Zinc finger protein 36 C3H1 type-like 1 protein (Zfp36l1), Gallus gallus [S5TQ07]

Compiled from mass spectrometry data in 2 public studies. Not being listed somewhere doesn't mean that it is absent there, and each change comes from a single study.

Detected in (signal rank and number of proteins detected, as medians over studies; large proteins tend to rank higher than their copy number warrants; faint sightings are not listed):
chondrogenic micromass culture	rank 4100 of 5900 (1 study)

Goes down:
day 6 vs day 1 of chondrogenic culture [chondrogenic micromass cultures from chicken embryonic limb bud chondroprogenitor cells]: quantified only in Day 1 (n=3)

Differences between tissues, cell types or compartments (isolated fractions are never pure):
migrasomes (collagen) vs cell body [Gallus gallus embryo cells]: 2.5-fold lower (n=3)
migrasomes (trypsin) vs cell body [Gallus gallus embryo cells]: 2.6-fold lower (n=2)